18S rRNA aminocarboxypropyltransferase (At5g10070) in Arabidopsis thaliana

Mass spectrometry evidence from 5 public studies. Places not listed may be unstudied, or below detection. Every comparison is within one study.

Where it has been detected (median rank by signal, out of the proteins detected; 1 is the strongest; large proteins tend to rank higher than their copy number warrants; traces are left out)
  seed — no. 3100 of 7800 (1 study)
  seedling — no. 4000 of 5800 (1 study)
  whole plant — no. 5000 of 8500 (2 studies, 4400 to 5700)

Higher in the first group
  ciaf1-1 mutant vs wild type Col-0 [leaves of mature rosette of Arabidopsis thaliana]: 1.4x (n=2)

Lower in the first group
  nitrogen starvation vs control with nitrogen [Arabidopsis thaliana Col-0 plants]: 5.1x (n=4)
  nitrogen starvation vs control with nitrogen, in atg7 knockout [Arabidopsis thaliana plants]: 1.9x (n=4)